**PSMG3 (Proteasome assembly chaperone 3) in Homo sapiens (entries 1 to 185 of 371)**

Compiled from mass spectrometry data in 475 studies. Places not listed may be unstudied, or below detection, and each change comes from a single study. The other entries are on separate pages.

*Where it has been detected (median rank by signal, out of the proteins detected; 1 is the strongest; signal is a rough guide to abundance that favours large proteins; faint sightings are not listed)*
• blastocyst [#750 of 5800 (1 study)]
• OV81.2 cells [#1000 of 7200 (1 study)]
• SK-MEL-28 cells [#1500 of 11000 (1 study)]
• melanoma cells [#1400 of 7400 (1 study)]
• HMy2.C1R cells [#1400 of 7700 (1 study)]
• MDA-MB-415 cells [#1000 of 4000 (1 study)]
• HCC1937 cells [#1000 of 4100 (1 study)]
• iPSC-derived dopaminergic neurons [#1600 of 8800 (1 study)]
• Flp-In 293 cells [#1700 of 7700 (1 study)]
• articular chondrocytes [#1700 of 7200 (1 study)]
• SK-N-BE(2)-C cells [#1400 of 4700 (1 study)]
• telencephalic organoids [#1600 of 5900 (1 study)]
• SW1463 cells [#2100 of 8600 (1 study)]
• MIA PaCa-2 cells [#1700 of 5600 (8 studies, middle half 1400 to 2300)]
• H4 neuroglioma cells [#1400 of 3500 (1 study)]
• OCI cells [#1300 of 2900 (1 study)]
• teratoma [#1400 of 3400 (1 study)]
• AMO-1 cells [#1800 of 5300 (1 study)]
• 143B cells [#1600 of 4500 (1 study)]
• HL-60 cells [#1700 of 4600 (2 studies, 820 to 2500)]
• double-positive cells [#1900 of 5800 (1 study)]
• Jurkat cells [#2000 of 6500 (11 studies, middle half 1200 to 2700)]
• NCI-H2030 cells [#1900 of 5600 (2 studies, 1800 to 1900)]
• 1321N1 cells [#2600 of 11000 (1 study)]
• neurons [#1900 of 5800 (1 study)]
• bronchoalveolar lavage fluid [#1700 of 4600 (1 study)]
• SK-N-BE(2) cells [#2200 of 6800 (2 studies, 870 to 3500)]
• COR-L24 cells [#2400 of 8500 (1 study)]
• skeletal muscle fibers [#1500 of 3200 (1 study)]
• SK-MEL-2 cells [#2200 of 6600 (1 study)]
• patient-derived tumoroids [#2200 of 6600 (1 study)]
• HEK293 Flp-In cells [#2500 of 8400 (1 study)]
• BT40 cells [#1800 of 4600 (1 study)]
• Huh7 xenograft tumor (Homo sapiens with Mus musculus) [#1800 of 4400 (1 study)]
• ChiPS4 cells [#1700 of 3900 (1 study)]
• OVCAR-8 cells [#2200 of 6300 (2 studies, 1900 to 2500)]
• CHLA-266 cells [#1400 of 2700 (1 study)]
• NCI-H660 cells [#2700 of 9500 (1 study)]
• T-REx-293 cells [#2400 of 7100 (2 studies, 2100 to 2700)]
• HEK293T cells (Homo sapiens with Severe acute respiratory syndrome coronavirus 2) [#2100 of 5200 (1 study)]
• H1299 cells [#2200 of 5900 (2 studies, 1800 to 2600)]
• A2780 cells [#2400 of 7300 (3 studies, 1900 to 2900)]
• K562 cells [#2200 of 5900 (20 studies, middle half 1600 to 2700)]
• HMEC-1 cells [#1700 of 3300 (1 study)]
• MOLM-13 cells [#2400 of 6600 (2 studies, 1500 to 3200)]
• LP-1 cells [#2700 of 8100 (1 study)]
• imBMEP-A cells [#1700 of 3500 (1 study)]
• HCT-15 cells [#2300 of 5900 (2 studies, 2000 to 2500)]
• MCF-7 cells [#2400 of 6400 (14 studies, middle half 2000 to 3700)]
• placenta barrier model [#2500 of 7000 (1 study)]
• skeletal muscle myotubes [#1800 of 3600 (1 study)]
• MDA-MB-468 cells [#2300 of 5600 (5 studies, 1600 to 4300)]
• skin organoid epidermis [#2600 of 7100 (1 study)]
• BT-20 cells [#1900 of 4000 (1 study)]
• SUM159PT cells [#2300 of 5600 (5 studies, 1500 to 4600)]
• NCI-H23 cells [#2400 of 6100 (2 studies, 1700 to 3100)]
• neural progenitor cells [#2600 of 7300 (3 studies, 1500 to 4000)]
• endometrium [#2000 of 4000 (1 study)]
• colon cancer cells [#2400 of 6100 (1 study)]
• MV4-11 cells [#2600 of 7000 (4 studies, 1800 to 4300)]
• MelJuSo cells [#2600 of 6700 (1 study)]
• MM.1S cells [#2600 of 6800 (5 studies, 1900 to 3800)]
• A1847 cells [#2100 of 4400 (1 study)]
• iPS cells [#2600 of 6600 (2 studies, 2100 to 3000)]
• MEG-01 cells [#2700 of 7400 (1 study)]
• LNCaP cells [#2500 of 6400 (4 studies, 1700 to 4000)]
• pancreatic cancer cells [#2700 of 7000 (2 studies, 2000 to 3400)]
• tear fluid [#1800 of 3100 (3 studies, 1200 to 2100)]
• mobilized peripheral blood CD34+ cells [#2900 of 8300 (1 study)]
• KYSE-270 cells [#2900 of 8300 (1 study)]
• DLD-1 cells [#2600 of 6600 (5 studies, 2400 to 5100)]
• lung microvascular endothelial cells [#2200 of 4600 (1 study)]
• HEK293T cells [#2500 of 5600 (31 studies, middle half 1800 to 3000)]
• Panc-1 cells [#2700 of 6600 (5 studies, 2300 to 5600)]
• iPSC-derived midbrain progenitor cells [#2700 of 6700 (1 study)]
• QBI-293 cells [#2800 of 7000 (1 study)]
• 22Rv1 cells [#2400 of 5200 (3 studies, 2200 to 3000)]
• A673 cells [#2700 of 6300 (1 study)]
• iPSC-derived cardiomyocyte differentiation culture [#2200 of 4400 (1 study)]
• Merkel cell carcinoma xenograft tumor (Homo sapiens with Mus musculus) [#3500 of 11000 (1 study)]
• umbilical vein endothelial cells [#2700 of 6200 (2 studies, 2000 to 3300)]
• low-grade serous ovarian cancer cells [#2000 of 3400 (1 study)]
• SaOS-2 cells [#2500 of 5400 (2 studies, 2300 to 2800)]
• H460 cells [#1900 of 3000 (1 study)]
• leukemic stem/progenitor cells [#3000 of 7800 (1 study)]
• prostate cancer cells [#3400 of 9600 (1 study)]
• BT-549 cells [#2400 of 4800 (1 study)]
• U2OS cells [#2800 of 6400 (9 studies, middle half 2300 to 4200)]
• T47D cells [#2400 of 4800 (5 studies, 1200 to 2900)]
• HAP1 cells [#2900 of 7100 (10 studies, middle half 2600 to 3300)]
• HEK293 cells [#2900 of 6800 (30 studies, middle half 2600 to 3800)]
• OPM-2 cells [#3200 of 8100 (1 study)]
• MRC-5 cells [#2100 of 3500 (1 study)]
• RPE-1 cells [#2400 of 4600 (1 study)]
• prostate cancer organoids [#3000 of 7100 (1 study)]
• T cells [#2100 of 3600 (2 studies, 1300 to 2900)]
• Panc 10.05 cells [#2600 of 5500 (1 study)]
• Ramos cells [#2700 of 5500 (2 studies, 2000 to 3400)]
• PC-3 cells [#2900 of 6600 (8 studies, middle half 2600 to 3500)]
• induced pluripotent stem cells [#3200 of 7900 (10 studies, middle half 2900 to 4200)]
• NCI-H1975 cells [#2700 of 5500 (2 studies, 2100 to 3300)]
• LS180 cells [#3800 of 11000 (1 study)]
• pluripotent stem cells [#2800 of 5600 (1 study)]
• HT-29 cells [#3500 of 9100 (3 studies, 2700 to 3500)]
• OVSAHO cells [#2600 of 5000 (1 study)]
• SK-MEL-147 cells [#3300 of 8000 (1 study)]
• HT-1080 cells [#3000 of 6600 (4 studies, 1600 to 5500)]
• OE33 cells [#2300 of 3700 (1 study)]
• DU145 cells [#3000 of 6200 (2 studies, 2300 to 3600)]
• SNU-387 cells [#3000 of 6300 (2 studies, 2600 to 3300)]
• AC16 cells [#3000 of 6500 (2 studies, 2600 to 3500)]
• sperm [#3100 of 6800 (2 studies, 1800 to 4300)]
• hepatocyte-like cells [#2200 of 3300 (1 study)]
• 2-cell embryo [#2900 of 6100 (1 study)]
• NB1 cells [#3500 of 8300 (2 studies, 2400 to 4500)]
• A549-ACE2 cells (Homo sapiens with Severe acute respiratory syndrome coronavirus 2) [#2700 of 5200 (1 study)]
• T-ALL cells [#3300 of 7500 (1 study)]
• SK-MEL-239 cells [#2600 of 4700 (1 study)]
• lentoid bodies [#3600 of 8700 (1 study)]
• Caki-2 cells [#2200 of 3300 (1 study)]
• bone marrow mesenchymal stem cells [#2400 of 4000 (1 study)]
• hepatic progenitor cells [#2200 of 3400 (1 study)]
• KARPAS-45 cells [#2200 of 3400 (1 study)]
• A431 cells [#3400 of 7900 (3 studies, 2000 to 4900)]
• cultured breast cell line [#3200 of 6900 (1 study)]
• cultured adipocytes [#3000 of 6000 (1 study)]
• mammary epithelial and breast cancer cell lines [#2500 of 4300 (1 study)]
• trophectoderm-like cells [#3600 of 8600 (1 study)]
• Flp-In T-REx 293 cells [#3500 of 8300 (1 study)]
• A549 cells (Homo sapiens with Severe acute respiratory syndrome coronavirus 2) [#2800 of 5200 (2 studies, 1800 to 3700)]
• BE(2)-C cells [#3400 of 7400 (1 study)]
• colorectal tumor [#3500 of 8000 (2 studies, 3000 to 4000)]
• Kasumi-1 cells [#2600 of 4500 (1 study)]
• AsPC-1 cells [#3200 of 6700 (1 study)]
• adrenal gland [#3300 of 6900 (2 studies, 2400 to 4200)]
• rectal cancer [#2500 of 4000 (1 study)]
• mammary xenograft tumor (Homo sapiens with Mus musculus) [#3600 of 8100 (1 study)]
• OCI-Ly1 cells [#3500 of 7900 (1 study)]
• HCT116 cells [#3100 of 6000 (17 studies, middle half 2900 to 3700)]
• ALL-SIL cells [#2300 of 3300 (1 study)]
• gingival fibroblasts (Homo sapiens with Human alphaherpesvirus 1) [#2900 of 5200 (1 study)]
• MCF7 and T47D cells [#3500 of 7400 (1 study)]
• GSC456 glioblastoma stem cells [#3400 of 7000 (1 study)]
• H4 cells [#2900 of 5100 (1 study)]
• HMC3 cells [#3700 of 8200 (1 study)]
• induced neurons [#3800 of 8700 (2 studies, 2700 to 5000)]
• jejunal enteroids [#3400 of 6700 (1 study)]
• MCF10A cells [#3500 of 7300 (4 studies, 3000 to 5000)]
• tumor pericytes [#3100 of 5600 (1 study)]
• MOLT-4 cells [#3300 of 6100 (1 study)]
• BLM cells [#3700 of 7700 (1 study)]
• MKL-1 cells (Homo sapiens with Merkel cell polyomavirus) [#2600 of 3900 (1 study)]
• Ishikawa cells [#2600 of 3900 (1 study)]
• SK-HEP-1 cells [#2500 of 3600 (1 study)]
• LM3 cells [#3000 of 5300 (1 study)]
• A549 cells (Homo sapiens with Influenza A virus) [#3900 of 8600 (1 study)]
• cholangiocytes [#3600 of 7500 (1 study)]
• SW480 cells [#3700 of 7900 (5 studies, 1200 to 4400)]
• WaGa cells (Homo sapiens with Merkel cell polyomavirus) [#2700 of 4200 (1 study)]
• U-87 MG cells [#3700 of 7900 (2 studies, 3200 to 4300)]
• esophagus [#3300 of 6000 (1 study)]
• LM2 cells [#3600 of 7100 (1 study)]
• OV231 cells [#3600 of 7200 (1 study)]
• A549 cells [#3700 of 7500 (7 studies, 1900 to 4900)]
• 293T cells (Homo sapiens with Severe acute respiratory syndrome coronavirus 2) [#3700 of 7600 (1 study)]
• cerebral organoids [#3800 of 7700 (2 studies, 3600 to 3900)]
• LPS141 cells [#3500 of 6600 (1 study)]
• HUVEC-CS cells [#3300 of 5900 (1 study)]
• HPNE cells [#3000 of 4900 (1 study)]
• HepG2 cells [#3900 of 8000 (10 studies, middle half 3200 to 4500)]
• Hs 578T cells [#3200 of 5500 (1 study)]
• ES-2 cells [#3000 of 4800 (1 study)]
• OECM-1 cells [#3500 of 6700 (1 study)]
• skin fibroblasts [#3700 of 7300 (2 studies, 1500 to 5900)]
• endothelial cells [#2900 of 4300 (1 study)]
• MDA-MB-231 cells [#3200 of 5600 (15 studies, middle half 2500 to 3500)]
• RCC4 cells [#3500 of 6300 (1 study)]
• 293T cells [#3800 of 7600 (1 study)]
• OCI-AML3 cells [#2900 of 4300 (1 study)]
• embryonic stem cells [#3700 of 7200 (3 studies, 1400 to 4700)]
• RKO cells [#3600 of 6600 (4 studies, 2600 to 4900)]
• fibroblasts (Homo sapiens with human cytomegalovirus) [#3600 of 6600 (1 study)]
• GP2d cells [#3500 of 6200 (1 study)]
• iPSC-derived microglia [#3600 of 6500 (1 study)]
• HFFF-TERT fibroblasts (Homo sapiens with human cytomegalovirus) [#3800 of 7300 (1 study)]